## WASp – RE12101p in Drosophila melanogaster

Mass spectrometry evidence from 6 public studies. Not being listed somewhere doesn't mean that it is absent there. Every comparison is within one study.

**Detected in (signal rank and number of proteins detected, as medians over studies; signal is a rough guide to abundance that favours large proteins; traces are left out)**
* head | rank 2000 of 5300 (3 studies, 910 to 2500)
* prepupa | rank 2700 of 6900 (1 study)
* larva | rank 2600 of 5000 (1 study)
* testis | rank 3900 of 5700 (1 study)

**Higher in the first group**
* indirect flight muscles of adult Drosophila melanogaster; salm knockdown vs wild type: 3.2x (n=2)